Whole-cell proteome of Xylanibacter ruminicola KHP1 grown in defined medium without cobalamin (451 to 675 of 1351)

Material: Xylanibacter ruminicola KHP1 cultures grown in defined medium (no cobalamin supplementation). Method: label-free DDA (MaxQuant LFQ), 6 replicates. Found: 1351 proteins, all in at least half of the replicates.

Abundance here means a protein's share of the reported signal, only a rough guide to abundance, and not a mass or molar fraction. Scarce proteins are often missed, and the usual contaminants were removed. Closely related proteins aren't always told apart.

QVJ81988.1 (hypothetical protein J4031_06425): 0.037%; QVJ82025.1 (1-deoxy-D-xylulose-5-phosphate synthase): 0.037%; QVJ81886.1 (dTDP-4-amino-4,6-dideoxygalactose transaminase): 0.037%; QVJ80809.1 (pyridoxal phosphate-dependent aminotransferase): 0.037%; QVJ80821.1 (MCE family protein): 0.037%; QVJ81569.1 (diaminopimelate decarboxylase): 0.037%; QVJ79879.1 (Fe-S cluster assembly protein SufB): 0.036%; QVJ79712.1 (ribonuclease III): 0.036%; QVJ82301.1 (DPP IV N-terminal domain-containing protein): 0.036%; QVJ82277.1 (outer membrane protein assembly factor BamA): 0.036%; QVJ80525.1 (DNA polymerase III subunit gamma/tau): 0.036%; QVJ81890.1 (dTDP-4-dehydrorhamnose 3,5-epimerase): 0.036%; QVJ80804.1 (alpha amylase C-terminal domain-containing protein): 0.036%; QVJ80761.1 (DNA-directed RNA polymerase subunit omega): 0.036%; QVJ81502.1 (M48 family metallopeptidase): 0.036%; QVJ80881.1 (methylmalonyl-CoA epimerase): 0.035%; QVJ80486.1 (glycoside hydrolase family 57 protein): 0.035%; QVJ80444.1 (penicillin-binding protein 2): 0.035%; QVJ81784.1 (S41 family peptidase): 0.035%; QVJ80320.1 (undecaprenyl-diphosphate phosphatase): 0.035%; QVJ82332.1 (hypothetical protein J4031_12480): 0.035%; QVJ80333.1 (Lrp/AsnC ligand binding domain-containing protein): 0.035%; QVJ81799.1 (formate-dependent phosphoribosylglycinamide formyltransferase): 0.035%; QVJ80930.1 (F0F1 ATP synthase subunit delta): 0.034%.
QVJ79619.1 (DUF4842 domain-containing protein): 0.034%; QVJ80932.1 (F0F1 ATP synthase subunit gamma): 0.034%; QVJ80699.1 (carbon-nitrogen hydrolase): 0.034%; QVJ80311.1 (alpha-N-acetylglucosaminidase): 0.034%; QVJ82321.1 (anthranilate phosphoribosyltransferase): 0.034%; QVJ81863.1 (polysaccharide biosynthesis protein): 0.034%; QVJ79954.1 (isoprenyl transferase): 0.034%; QVJ81317.1 (DUF1254 domain-containing protein): 0.034%; QVJ80768.1 (glutathione peroxidase): 0.034%; QVJ80438.1 (aspartate--ammonia ligase): 0.033%; QVJ81424.1 (aspartate carbamoyltransferase regulatory subunit): 0.033%; QVJ80704.1 (lipocalin family protein): 0.033%; QVJ80066.1 (preprotein translocase subunit SecE): 0.033%; QVJ80028.1 (aminotransferase class III-fold pyridoxal phosphate-dependent enzyme): 0.033%; QVJ79852.1 (arginine--tRNA ligase): 0.033%; QVJ82199.1 (alpha-N-arabinofuranosidase): 0.033%; QVJ81847.1 (bifunctional UDP-N-acetylmuramoyl-tripeptide:D-alanyl-D-alanine ligase/alanine racemase): 0.032%; QVJ81975.1 (ParB/RepB/Spo0J family partition protein): 0.032%; QVJ81491.1 (tryptophan--tRNA ligase): 0.032%; QVJ80141.1 (prohibitin family protein): 0.032%; QVJ80662.1 (anthranilate synthase component I family protein): 0.032%; QVJ82048.1 ((E)-4-hydroxy-3-methylbut-2-enyl-diphosphate synthase): 0.032%; QVJ81977.1 (bifunctional (p)ppGpp synthetase/guanosine-3,5-bis(diphosphate) 3-pyrophosphohydrolase): 0.032%; QVJ81593.1 (nucleotide exchange factor GrpE): 0.032%.
QVJ81507.1 (dihydroorotate dehydrogenase electron transfer subunit): 0.032%; QVJ81862.1 (DUF4954 family protein): 0.032%; QVJ81094.1 (hypothetical protein J4031_01455): 0.031%; QVJ80415.1 (AAA family ATPase): 0.031%; QVJ81013.1 (Eco57I restriction-modification methylase domain-containing protein): 0.031%; QVJ81182.1 (glutamine-hydrolyzing carbamoyl-phosphate synthase small subunit): 0.031%; QVJ80813.1 (DUF4840 domain-containing protein): 0.031%; QVJ81889.1 (glycosyltransferase family 1 protein): 0.031%; QVJ81694.1 (DUF4827 domain-containing protein): 0.031%; QVJ80927.1 (F0F1 ATP synthase subunit A): 0.03%; QVJ81384.1 (DUF2807 domain-containing protein): 0.03%; QVJ81620.1 (thiazole synthase): 0.03%; QVJ82038.1 (hypoxanthine phosphoribosyltransferase): 0.03%; QVJ81987.1 (hypothetical protein J4031_06420): 0.03%; QVJ81786.1 (M3 family metallopeptidase): 0.03%; QVJ80811.1 (DUF4494 domain-containing protein): 0.029%; QVJ80843.1 (hypothetical protein J4031_00125): 0.029%; QVJ81562.1 (formyltetrahydrofolate deformylase): 0.029%; QVJ82006.1 (DUF4292 domain-containing protein): 0.029%; QVJ81221.1 (glycogen/starch synthase): 0.029%; QVJ81849.1 (bifunctional fucokinase/L-fucose-1-P-guanylyltransferase): 0.029%; QVJ79972.1 (SLC13/DASS family transporter): 0.029%; QVJ81324.1 (family 10 glycosylhydrolase): 0.029%; QVJ80033.1 (DUF4923 family protein): 0.029%.
QVJ80828.1 (thymidylate synthase): 0.029%; QVJ82008.1 (tRNA (N6-isopentenyl adenosine(37)-C2)-methylthiotransferase MiaB): 0.029%; QVJ79766.1 (redox-regulated ATPase YchF): 0.029%; QVJ81316.1 (type I methionyl aminopeptidase): 0.029%; QVJ81098.1 (indolepyruvate ferredoxin oxidoreductase): 0.029%; QVJ80884.1 (C10 family peptidase): 0.028%; QVJ81195.1 (DNA translocase FtsK): 0.028%; QVJ81106.1 (cofactor-independent phosphoglycerate mutase): 0.028%; QVJ80643.1 (RagB/SusD family nutrient uptake outer membrane protein): 0.028%; QVJ79594.1 (RagB/SusD family nutrient uptake outer membrane protein): 0.028%; QVJ81100.1 (pyridoxal phosphate-dependent aminotransferase): 0.028%; QVJ82234.1 (U32 family peptidase): 0.028%; QVJ81177.1 (single-stranded DNA-binding protein): 0.028%; QVJ79907.1 (UDP-N-acetylmuramate--L-alanine ligase): 0.028%; QVJ79860.1 (argininosuccinate lyase): 0.028%; QVJ82198.1 (FGGY-family carbohydrate kinase): 0.028%; QVJ81597.1 (MFS transporter): 0.028%; QVJ81326.1 (mannitol dehydrogenase family protein): 0.028%; QVJ80507.1 (ABC transporter permease subunit): 0.028%; QVJ81090.1 (DUF1015 domain-containing protein): 0.027%; QVJ81141.1 (tRNA guanosine(34) transglycosylase Tgt): 0.027%; QVJ82127.1 (transcription elongation factor GreA): 0.027%; QVJ81039.1 (heavy metal-binding domain-containing protein): 0.027%; QVJ81455.1 (ABC-F family ATP-binding cassette domain-containing protein): 0.027%.
QVJ80992.1 (GH92 family glycosyl hydrolase): 0.027%; QVJ81307.1 (HU family DNA-binding protein): 0.027%; QVJ80860.1 (DNA-binding protein): 0.027%; QVJ81991.1: 0.027%; QVJ79829.1 (succinate dehydrogenase/fumarate reductase cytochrome b subunit): 0.027%; QVJ82324.1 (endolytic transglycosylase MltG): 0.026%; QVJ80275.1 (phosphatidylserine decarboxylase family protein): 0.026%; QVJ80484.1 (glycogen debranching enzyme family protein): 0.026%; QVJ79624.1 (S46 family peptidase): 0.026%; QVJ81872.1 (aminotransferase class I/II-fold pyridoxal phosphate-dependent enzyme): 0.026%; QVJ82291.1 (phosphoserine phosphatase SerB): 0.026%; QVJ81814.1 (acetate--CoA ligase family protein): 0.026%; QVJ81171.1 (LacI family DNA-binding transcriptional regulator): 0.026%; QVJ81920.1 (GntR family transcriptional regulator): 0.026%; QVJ81900.1 (ribosome recycling factor): 0.026%; QVJ80151.1 (TolC family protein): 0.026%; QVJ81875.1 (SDR family oxidoreductase): 0.026%; QVJ82160.1 (TolC family protein): 0.026%; QVJ80625.1 (ABC transporter ATP-binding protein): 0.026%; QVJ79911.1 (phospho-N-acetylmuramoyl-pentapeptide-transferase): 0.026%; QVJ79931.1 (pyridoxal phosphate-dependent aminotransferase): 0.026%; QVJ82313.1 (4-hydroxythreonine-4-phosphate dehydrogenase PdxA): 0.026%; QVJ81096.1 (hypothetical protein J4031_01465): 0.026%; QVJ81756.1 (peptide chain release factor 3): 0.026%.
QVJ80673.1 (MFS transporter): 0.025%; QVJ80988.1 (discoidin domain-containing protein): 0.025%; QVJ80627.1 (ABC transporter permease): 0.025%; QVJ80302.1 (hypothetical protein J4031_11490): 0.025%; QVJ80772.1 (uridine kinase): 0.025%; QVJ80764.1 (TrpB-like pyridoxal phosphate-dependent enzyme): 0.025%; QVJ79956.1 (hypothetical protein J4031_09575): 0.025%; QVJ80029.1 (N-acetyl-gamma-glutamyl-phosphate reductase): 0.025%; QVJ80432.1 (4Fe-4S dicluster domain-containing protein): 0.025%; QVJ80734.1 (hypothetical protein J4031_13815): 0.025%; QVJ79780.1 (Na/Pi cotransporter family protein): 0.025%; QVJ80675.1 (membrane protein insertase YidC): 0.025%; QVJ81133.1 (replicative DNA helicase): 0.025%; QVJ82039.1 (NAD(P)H-hydrate dehydratase): 0.025%; QVJ81134.1 (serine protease): 0.025%; QVJ79813.1 (3-methyl-2-oxobutanoate hydroxymethyltransferase): 0.025%; QVJ80355.1 (sigma-70 family RNA polymerase sigma factor): 0.025%; QVJ79781.1 (nucleoside kinase): 0.025%; QVJ80027.1 (pyrroline-5-carboxylate reductase): 0.025%; QVJ79609.1 (ERAP1-like C-terminal domain-containing protein): 0.024%; QVJ82171.1 (TlpA family protein disulfide reductase): 0.024%; QVJ81328.1 (3-isopropylmalate dehydrogenase): 0.024%; QVJ80676.1 (DUF3078 domain-containing protein): 0.024%; QVJ81893.1 (beta-galactosidase): 0.024%.
QVJ82278.1 (uracil phosphoribosyltransferase): 0.024%; QVJ80914.1 (bifunctional (p)ppGpp synthetase/guanosine-3,5-bis(diphosphate) 3-pyrophosphohydrolase): 0.024%; QVJ82195.1 (AMP-binding protein): 0.024%; QVJ79717.1 (Ig-like domain-containing protein): 0.024%; QVJ80626.1 (ABC transporter permease): 0.024%; QVJ81494.1 (single-stranded-DNA-specific exonuclease RecJ): 0.024%; QVJ81998.1 (UDP-N-acetylglucosamine 1-carboxyvinyltransferase): 0.024%; QVJ81497.1 (MaoC family dehydratase): 0.024%; QVJ81789.1 (glycosyltransferase family 2 protein): 0.024%; QVJ80661.1 (aminodeoxychorismate/anthranilate synthase component II): 0.023%; QVJ82129.1 (NAD(P)-dependent oxidoreductase): 0.023%; QVJ81567.1 (ATP-binding cassette domain-containing protein): 0.023%; QVJ79645.1 (acetylglutamate kinase): 0.023%; QVJ81301.1 (BatD family protein): 0.023%; QVJ80631.1 (lactate utilization protein): 0.023%; QVJ81027.1 (flavodoxin family protein): 0.023%; QVJ81600.1 (sodium:solute symporter): 0.023%; QVJ80416.1 (hypothetical protein J4031_12100): 0.023%; QVJ82028.1 (class I mannose-6-phosphate isomerase): 0.023%; QVJ81701.1 (TetR/AcrR family transcriptional regulator): 0.023%; QVJ81492.1 (aminopeptidase P family protein): 0.023%; QVJ80357.1 (DUF4738 domain-containing protein): 0.023%; QVJ81105.1 (threonine synthase): 0.023%; QVJ81321.1 (carboxylating nicotinate-nucleotide diphosphorylase): 0.023%.
QVJ80329.1 (MotA/TolQ/ExbB proton channel family protein): 0.022%, seen in 5 of 6; QVJ80701.1 (thioredoxin family protein): 0.022%; QVJ79719.1 (MFS transporter): 0.022%; QVJ80327.1 (polyprenyl synthetase family protein): 0.022%; QVJ79718.1 (uroporphyrinogen-III synthase): 0.022%; QVJ81686.1 (thiamine-phosphate kinase): 0.022%; QVJ81575.1 (helix-turn-helix transcriptional regulator): 0.022%; QVJ80422.1 (superoxide dismutase): 0.022%; QVJ81310.1 (signal recognition particle-docking protein FtsY): 0.022%; QVJ81124.1 (elongation factor 4): 0.022%; QVJ80737.1 (carbohydrate kinase): 0.022%; QVJ79788.1 (adenine phosphoribosyltransferase): 0.022%; QVJ81430.1 (tRNA (N(6)-L-threonylcarbamoyladenosine(37)-C(2))-methylthiotransferase MtaB): 0.022%; QVJ81591.1 (bifunctional histidinol-phosphatase/imidazoleglycerol-phosphate dehydratase HisB): 0.022%; QVJ80882.1 (DUF4842 domain-containing protein): 0.022%; QVJ80301.1 (DUF5110 domain-containing protein): 0.022%; QVJ81506.1 (dihydroorotate dehydrogenase): 0.022%; QVJ80999.1 (4Fe-4S binding protein): 0.022%; QVJ80349.1 (CDP-alcohol phosphatidyltransferase family protein): 0.022%; QVJ80427.1 (alkaline phosphatase family protein): 0.022%; QVJ80924.1 (AAA family ATPase): 0.022%; QVJ82306.1 (sulfate permease): 0.022%; QVJ81551.1 (hypothetical protein J4031_03980): 0.022%, seen in 4 of 6; QVJ80752.1 (glucuronate isomerase): 0.022%.
QVJ80050.1 (gliding motility protein GldL): 0.021%; QVJ80566.1 (DUF4922 domain-containing protein): 0.021%; QVJ80047.1 (DUF4965 domain-containing protein): 0.021%; QVJ81964.1 (LPS export ABC transporter ATP-binding protein): 0.021%; QVJ79882.1 (ribosome assembly cofactor RimP): 0.021%; QVJ81272.1 (1-acyl-sn-glycerol-3-phosphate acyltransferase): 0.021%; QVJ79883.1 (S41 family peptidase): 0.021%; QVJ80168.1 (Holliday junction branch migration protein RuvA): 0.021%; QVJ81603.1 (L-arabinose isomerase): 0.021%; QVJ81891.1 (chain-length determining protein): 0.021%; QVJ80139.1 (phosphoenolpyruvate synthase): 0.021%; QVJ82289.1 (Cache 3/Cache 2 fusion domain-containing protein): 0.021%; QVJ81599.1 (galactose mutarotase): 0.021%; QVJ79971.1 (substrate-binding domain-containing protein): 0.021%; QVJ81564.1 (1-(5-phosphoribosyl)-5-[(5-phosphoribosylamino)methylideneamino]imidazole-4-carboxamide isomerase): 0.021%; QVJ80456.1 (glycerol-3-phosphate dehydrogenase): 0.021%; QVJ79930.1 (DUF3737 family protein): 0.021%; QVJ79812.1 (pantoate--beta-alanine ligase): 0.02%; QVJ81056.1 (precorrin-3B C(17)-methyltransferase): 0.02%; QVJ81619.1 (phosphomethylpyrimidine synthase ThiC): 0.02%; QVJ80191.1 (L-aspartate oxidase): 0.02%; QVJ81099.1 (indolepyruvate oxidoreductase subunit beta): 0.02%; QVJ80305.1 (DUF1599 domain-containing protein): 0.02%; QVJ80634.1 (lipase): 0.02%.
QVJ81071.1 (TraR/DksA family transcriptional regulator): 0.02%; QVJ80020.1 (acetylornithine carbamoyltransferase): 0.02%; QVJ81813.1 (alpha-2-macroglobulin): 0.02%; QVJ79886.1 (GH92 family glycosyl hydrolase): 0.02%; QVJ79951.1 (OmpH family outer membrane protein): 0.02%; QVJ80770.1 (endonuclease/exonuclease/phosphatase family protein): 0.02%; QVJ80521.1 (carbohydrate binding domain-containing protein): 0.02%; QVJ81325.1 (mannonate dehydratase): 0.019%; QVJ79953.1 (OmpH family outer membrane protein): 0.019%.